## At1g19710, At1g19710, Arabidopsis thaliana

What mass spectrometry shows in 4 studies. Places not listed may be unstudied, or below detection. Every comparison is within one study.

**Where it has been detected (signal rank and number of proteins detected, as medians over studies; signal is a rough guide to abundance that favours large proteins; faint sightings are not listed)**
root; no. 3600 of 7100 (2 studies, 2200 to 5100)
whole plant; no. 7200 of 10000 (1 study)

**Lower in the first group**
seeds of Arabidopsis thaliana accession Col-0; imbibed (48 h) vs after-ripened seeds, monosomal fraction: 6.6-fold (n=3)
seeds of Arabidopsis thaliana accession Cvi-0; imbibed (48 h) vs after-ripened seeds, monosomal fraction: 4.5-fold (n=3)